== Ubap2l (Ubiquitin-associated protein 2-like) in Mus musculus (entries 1 to 224 of 449) ==

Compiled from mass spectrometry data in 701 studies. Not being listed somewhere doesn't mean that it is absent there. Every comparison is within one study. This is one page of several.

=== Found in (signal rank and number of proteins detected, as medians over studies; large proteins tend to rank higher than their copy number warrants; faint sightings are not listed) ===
- ML-1 cells — #220 of 7000 (1 study)
- spinal cord neural stem cells — #250 of 5400 (1 study)
- Renca cells — #110 of 920 (1 study)
- MH22a cells — #360 of 6300 (1 study)
- skin fibroblasts — #340 of 5400 (1 study)
- B16 cells — #390 of 5600 (1 study)
- embryo head — #460 of 7400 (1 study)
- B16-F10 cells — #490 of 7400 (1 study)
- hepatoma cells — #560 of 8600 (1 study)
- podocytes — #530 of 7400 (1 study)
- cortical neurons (Mus musculus with West Nile virus) — #430 of 4800 (1 study)
- Pfa1 cells — #420 of 4100 (1 study)
- RIL-175 cells — #290 of 1900 (1 study)
- blood progenitor cells — #640 of 8300 (1 study)
- LLC cells — #550 of 5500 (1 study)
- osteoclasts — #440 of 3400 (1 study)
- Th17 cells — #520 of 4600 (2 studies, 450 to 580)
- MutuDC cells — #620 of 6400 (1 study)
- preCFU-E bone marrow progenitors — #530 of 4400 (1 study)
- NCU10K cells — #480 of 3600 (1 study)
- KPK cells — #480 of 3700 (1 study)
- spinal cord stem cell cultures — #560 of 4900 (1 study)
- MPC3 cells — #410 of 2500 (1 study)
- renal proximal tubule cells — #370 of 2000 (1 study)
- cytotoxic T cells — #680 of 6600 (5 studies, 590 to 910)
- Ba/F3 cells — #600 of 4900 (3 studies, 560 to 620)
- spermatocytes — #720 of 7000 (1 study)
- cardiac endothelial cells — #400 of 2100 (1 study)
- somites — #750 of 7500 (1 study)
- lymph node T cells — #740 of 7000 (1 study)
- anterior presomitic mesoderm — #800 of 7500 (1 study)
- neocortex — #660 of 5100 (1 study)
- pancreatic cancer cells — #780 of 7100 (1 study)
- fibroblasts — #740 of 6400 (2 studies, 490 to 990)
- posterior presomitic mesoderm — #800 of 7400 (1 study)
- mast cells — #760 of 6600 (1 study)
- KP-1 cells — #570 of 3600 (1 study)
- induced regulatory T cells — #590 of 3800 (1 study)
- preMegE bone marrow progenitors — #630 of 4200 (1 study)
- CGR8 cells — #750 of 6000 (1 study)
- retinal progenitor cells — #660 of 4700 (1 study)
- Hoxb8 progenitor cells — #670 of 4800 (1 study)
- muscle satellite cells — #500 of 2700 (1 study)
- NIH-3T3 cells — #660 of 4600 (8 studies, middle half 580 to 720)
- BV-2 cells — #760 of 6000 (5 studies, 380 to 890)
- iKras PDAC cells — #700 of 5100 (1 study)
- lung adenocarcinoma cells — #730 of 5500 (1 study)
- E0771 cells — #760 of 6000 (1 study)
- colon epithelial cells — #790 of 5800 (4 studies, 550 to 2500)
- LM3 cells — #800 of 5800 (1 study)
- round spermatids — #820 of 6100 (2 studies, 640 to 1000)
- CT26 cells — #480 of 2100 (1 study)
- neuroblastoma tumor — #960 of 8200 (2 studies, 720 to 1200)
- NSC-34 cells — #840 of 6300 (1 study)
- hippocampal CA pyramidal cell layer — #650 of 3800 (1 study)
- CD8+ T cells — #860 of 6500 (15 studies, middle half 650 to 1200)
- kidney medullary cells — #700 of 4200 (1 study)
- pancreatic cancer organoids — #780 of 5100 (1 study)
- head — #840 of 5800 (1 study)
- Neuro-2a cells — #930 of 6900 (3 studies, 770 to 1500)
- lineage-negative bone marrow cells — #710 of 4000 (1 study)
- activated B cells — #980 of 7800 (2 studies, 590 to 1400)
- aortic arch — #460 of 1700 (1 study)
- CLU177 cells — #740 of 4100 (1 study)
- cultured hippocampal neurons — #780 of 4400 (1 study)
- immortalized macrophages — #680 of 3400 (2 studies, 560 to 800)
- bone marrow pro/pre-B cells — #760 of 4200 (1 study)
- neural stem cells — #720 of 3600 (4 studies, 440 to 970)
- lung tumor — #860 of 5000 (2 studies, 480 to 1200)
- mIMCD-3 cells — #870 of 5100 (2 studies, 530 to 1200)
- RAW264.7 cells — #850 of 4900 (5 studies, 480 to 1200)
- hematopoietic stem cells — #870 of 5100 (2 studies, 430 to 1300)
- primary myoblasts — #870 of 5000 (2 studies, 850 to 900)
- Th2 cells — #1100 of 7200 (2 studies, 1000 to 1100)
- lung tumor-derived cells — #530 of 1800 (1 study)
- femur — #990 of 6200 (1 study)
- activated splenocytes — #890 of 5000 (1 study)
- embryonic fibroblasts — #880 of 4800 (26 studies, middle half 760 to 1000)
- lung fibroblasts — #1100 of 7100 (1 study)
- bEnd.3 cells — #920 of 5300 (2 studies, 800 to 1000)
- AML cells — #950 of 5600 (1 study)
- TtT/GF cells — #560 of 2000 (1 study)
- diaphragm — #1000 of 6100 (1 study)
- embryonic stem cells — #900 of 4900 (26 studies, middle half 740 to 1200)
- dentate gyrus granule cell layer — #790 of 3700 (1 study)
- tenocytes — #1000 of 6200 (1 study)
- dendritic cells — #310 of 560 (1 study)
- γδT17 cells — #1000 of 6100 (1 study)
- bone marrow monocytes — #850 of 4100 (1 study)
- T cells — #950 of 5100 (4 studies, 760 to 1700)
- Hoxb8-FL cells — #680 of 2600 (1 study)
- peritoneal exudate cells — #920 of 4700 (1 study)
- granulosa cells — #760 of 3200 (1 study)
- thymus — #1200 of 7800 (3 studies, 960 to 2300)
- bone marrow inflammatory monocytes — #1100 of 6700 (1 study)
- cardiac outflow tract — #1100 of 6200 (1 study)
- CD4+ T cells — #1100 of 6100 (9 studies, middle half 910 to 1600)
- forebrain — #970 of 4700 (2 studies, 820 to 1100)
- cortical projection neurons — #540 of 1400 (1 study)
- gastruloids — #1000 of 5000 (1 study)
- 3T3-L1 adipocytes — #780 of 3000 (1 study)
- spermatogonia — #1100 of 5900 (2 studies, 970 to 1300)
- cochlea — #560 of 1500 (1 study)
- bone marrow-derived macrophages — #1000 of 5100 (11 studies, middle half 850 to 1600)
- cortical neurons — #1100 of 5500 (7 studies, 550 to 1700)
- C2C12 cells — #1200 of 6100 (2 studies, 1000 to 1300)
- pancreatic islets — #1100 of 5700 (6 studies, 920 to 1900)
- Hepa 1-6 cells — #1300 of 7800 (1 study)
- hippocampal neurons — #1300 of 7300 (2 studies, 820 to 1800)
- BMA3.1A7 cells — #1100 of 5500 (1 study)
- RAW264.7 cells (Mus musculus with Streptococcus suis) — #800 of 2800 (1 study)
- liver sinusoidal endothelial cells — #1200 of 6500 (1 study)
- pre-B cells — #840 of 3000 (2 studies, 570 to 1100)
- intestine — #1300 of 7600 (3 studies, 1100 to 1800)
- AML12 cells — #980 of 4100 (3 studies, 780 to 1200)
- neural progenitor cells — #750 of 2400 (3 studies, 410 to 1200)
- intestinal organoids — #1000 of 4600 (3 studies, 780 to 1700)
- inhibitory forebrain neurons — #960 of 3800 (1 study)
- testis — #1200 of 5500 (8 studies, middle half 1000 to 1300)
- tail tendon — #750 of 2300 (1 study)
- mammary tumor cells — #830 of 2800 (2 studies, 430 to 1200)
- pancreatic epithelial cells — #1200 of 5400 (1 study)
- activated T cells — #750 of 2300 (1 study)
- immortalized bone marrow-derived macrophages — #1100 of 4400 (5 studies, 680 to 1400)
- prefrontal cortex — #1200 of 5600 (4 studies, 660 to 1400)
- alveolar type 2 cells — #980 of 3700 (1 study)
- C2C12 myotubes — #990 of 3700 (4 studies, 690 to 1900)
- pelvis — #1300 of 6100 (1 study)
- liver endothelial cells — #1100 of 4100 (1 study)
- spleen — #1300 of 6300 (12 studies, middle half 740 to 1900)
- B cells — #1300 of 6000 (3 studies, 540 to 1400)
- calvarial osteoblasts — #1200 of 4800 (1 study)
- small cell lung cancer cells — #1300 of 5700 (1 study)
- pericytes — #1200 of 5000 (1 study)
- natural killer cells — #1100 of 4600 (2 studies, 1000 to 1300)
- cultured microglia — #1400 of 7000 (1 study)
- C2C12 myoblasts — #710 of 1700 (1 study)
- mini-oocytes — #1300 of 6000 (1 study)
- macrophages — #1300 of 5500 (2 studies, 1200 to 1300)
- forearm bone — #1400 of 6400 (1 study)
- cortical astrocytes — #1100 of 3900 (2 studies, 800 to 1400)
- muscle — #1000 of 3500 (2 studies, 780 to 1300)
- primary hepatocytes — #1200 of 4900 (2 studies, 880 to 1600)
- MEF cells — #1300 of 5100 (1 study)
- reprogrammed hepatocytes — #1100 of 3800 (1 study)
- Pfa1 embryonic fibroblasts — #770 of 1900 (1 study)
- sublingual gland — #1100 of 3900 (1 study)
- paw skin — #1500 of 6900 (2 studies)
- large intestine — #1500 of 7300 (1 study)
- embryonic cerebral cortex — #1400 of 6200 (2 studies, 940 to 1900)
- small intestine — #1300 of 5200 (1 study)
- J774A.1 cells — #1400 of 5900 (1 study)
- fetal liver HSPCs — #1100 of 3800 (1 study)
- glomeruli — #1800 of 9700 (1 study)
- naive CD8+ T cells — #1300 of 4700 (2 studies, 1200 to 1300)
- LSK hematopoietic stem and progenitor cells — #710 of 1500 (1 study)
- blastocyst — #1200 of 4400 (3 studies, 860 to 2000)
- thalamus — #1700 of 8800 (1 study)
- peritoneal mast cells — #1300 of 4700 (1 study)
- dorsal root ganglion — #1700 of 7900 (3 studies, 980 to 2100)
- N9 microglia — #1500 of 6300 (1 study)
- lens — #1100 of 3100 (2 studies, 920 to 1200)
- cecum — #1200 of 4200 (1 study)
- colon epithelium (Mus musculus with Citrobacter rodentium) — #1500 of 6300 (1 study)
- kidney abscess (Mus musculus with Staphylococcus aureus) — #890 of 2100 (1 study)
- spleen B cells — #1500 of 5900 (2 studies, 1300 to 1700)
- pluripotent stem cells — #1700 of 7000 (1 study)
- gonadal adipose tissue — #1600 of 6400 (1 study)
- GT1-7 cells — #1200 of 3700 (1 study)
- leukemia stem cells — #1600 of 6100 (2 studies, 1500 to 1700)
- cortical GFP-negative cells — #1300 of 3900 (2 studies, 1100 to 1500)
- skin — #1500 of 5500 (2 studies, 1200 to 1900)
- cortico-hippocampal neurons — #1300 of 3800 (1 study)
- muscle stem cells — #1600 of 5900 (2 studies, 1100 to 2100)
- synovial fluid cells — #1200 of 3100 (1 study)
- forepaw — #1200 of 3500 (1 study)
- pulmonary artery smooth muscle cells — #980 of 2200 (1 study)
- Hoxb8-derived macrophages — #1500 of 5100 (2 studies, 1300 to 1700)
- frontal cortex — #1500 of 5400 (2 studies, 1300 to 1800)
- hematopoietic progenitor cells — #1700 of 6600 (1 study)
- peritoneal macrophages — #1700 of 6800 (1 study)
- heart left ventricle — #1500 of 4600 (4 studies, 1000 to 1800)
- left atrium — #1600 of 5300 (2 studies, 1400 to 1800)
- back skin — #1300 of 3600 (1 study)
- primary neurons — #2100 of 9200 (1 study)
- forebrain excitatory neurons — #1500 of 4700 (1 study)
- Hoxb8-derived neutrophils — #1400 of 3900 (1 study)
- intestinal epithelial cells — #1900 of 7300 (1 study)
- cerebral cortex — #1500 of 4500 (15 studies, middle half 1300 to 1800)
- adipose tissue — #1800 of 6500 (1 study)
- lung — #1700 of 5700 (18 studies, middle half 1200 to 2100)
- Paneth cells (Mus musculus with Salmonella enterica) — #1500 of 4600 (1 study)
- soleus muscle — #1500 of 4500 (6 studies, 680 to 2300)
- abscess interface (Mus musculus with Staphylococcus aureus) — #1100 of 2200 (1 study)
- EpH4 cells — #950 of 1800 (1 study)
- T-cell blasts — #1500 of 4100 (1 study)
- Paneth cells — #1500 of 4600 (1 study)
- nucleus pulposus — #1500 of 4300 (1 study)
- peripheral nerve — #1200 of 2900 (1 study)
- submandibular gland — #1400 of 3900 (1 study)
- subcutaneous white adipose tissue — #1800 of 6100 (3 studies, 1500 to 3000)
- epididymal white adipose tissue — #1700 of 5500 (4 studies, 1400 to 2300)
- splenic CD4+ T cells — #950 of 1700 (1 study)
- bone marrow-derived dendritic cells — #1300 of 3200 (1 study)
- right atrium — #1700 of 5500 (2 studies, 1600 to 1800)
- sciatic nerve — #1700 of 5500 (6 studies, 880 to 3300)
- stomach — #2000 of 7700 (3 studies, 1800 to 2100)
- cortical thymic epithelial cells — #1300 of 2900 (1 study)
- bone marrow-derived macrophages (Mus musculus with Mycobacterium avium) — #1100 of 2100 (1 study)
- retina — #1600 of 4500 (10 studies, middle half 1100 to 2200)
- ovary — #2000 of 6900 (2 studies, 1800 to 2100)
- reticulocytes — #1000 of 1900 (1 study)
- striatum — #1900 of 6100 (6 studies, 1400 to 2200)
- cancer-associated fibroblasts — #1800 of 5500 (1 study)
- hepatocytes — #1800 of 5300 (4 studies, 330 to 2600)
- microglia — #1900 of 6100 (8 studies, middle half 1300 to 2500)
- colon crypt stem cells — #1000 of 1600 (1 study)
- dentate gyrus — #1500 of 3800 (2 studies, 1400 to 1700)
- skeletal muscle — #1500 of 3700 (12 studies, middle half 1200 to 1800)
- colon — #1700 of 4800 (7 studies, 730 to 2700)
- brain — #1800 of 5000 (41 studies, middle half 1500 to 2300)
- nucleus accumbens — #1500 of 3500 (2 studies, 970 to 2000)
- oocytes — #1500 of 3600 (4 studies, 990 to 2100)
- glomerulus — #2000 of 6100 (3 studies, 1300 to 2200)